## spuH (Polyamine transport protein PotI) in Pseudomonas aeruginosa [Q9I6I7]

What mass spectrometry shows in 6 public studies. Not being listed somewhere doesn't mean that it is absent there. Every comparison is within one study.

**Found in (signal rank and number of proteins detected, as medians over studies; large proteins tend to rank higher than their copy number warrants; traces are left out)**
* cultured cells (Pseudomonas aeruginosa with Pseudomonas phage WCHPA-P1): no. 1500 of 3400 (1 study)
* cultured cells: no. 2200 of 4000 (4 studies, 2100 to 2400)

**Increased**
* carbenicillin (4 h) vs untreated 4 h control — Pseudomonas aeruginosa clinical isolate LESB58 grown in cation-adjusted Mueller-Hinton broth — 2.4-fold (n=4)

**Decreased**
* 10 µM D3 vs DMSO — Pseudomonas aeruginosa PAO1 cells — 1.7-fold (n=4)